## Macaca mulatta PGLS (6-phosphogluconolactonase) [H9FSJ0]

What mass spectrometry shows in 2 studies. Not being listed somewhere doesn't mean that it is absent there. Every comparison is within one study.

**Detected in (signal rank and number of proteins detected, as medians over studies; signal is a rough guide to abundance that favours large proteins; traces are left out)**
adrenal gland  no. 430 of 7100 (1 study)
skin of back  no. 460 of 5300 (1 study)
stomach  no. 600 of 6600 (1 study)
fallopian tube  no. 620 of 6400 (1 study)
lung  no. 620 of 6200 (1 study)
kidney  no. 610 of 5900 (1 study)
spleen  no. 650 of 6400 (1 study)
cecum  no. 660 of 6500 (1 study)
uterus  no. 570 of 4800 (1 study)
thyroid gland  no. 600 of 5000 (1 study)
aortic arch  no. 590 of 4800 (1 study)
thymus  no. 710 of 6800 (1 study)
pancreas  no. 640 of 5300 (1 study)
hippocampus  no. 680 of 5800 (1 study)
duodenum  no. 720 of 5900 (1 study)
femoral artery  no. 570 of 3500 (1 study)
pituitary gland  no. 870 of 7200 (1 study)
hypothalamus  no. 850 of 6100 (1 study)
facial skin  no. 710 of 3400 (1 study)
ovary  no. 830 of 4400 (1 study)
frontal pole  no. 990 of 6000 (1 study)
femoral vein  no. 800 of 3300 (1 study)
superior temporal gyrus  no. 1100 of 6000 (1 study)
liver  no. 1000 of 4900 (1 study)
supramarginal gyrus  no. 1200 of 6200 (1 study)
ileocecum  no. 1200 of 5300 (1 study)
heart  no. 1100 of 3300 (1 study)
dorsolateral prefrontal cortex  no. 760 of 1100 (1 study)
entorhinal cortex  no. 830 of 1300 (1 study)
primary visual cortex  no. 820 of 1200 (1 study)
skeletal muscle  no. 1300 of 2000 (1 study)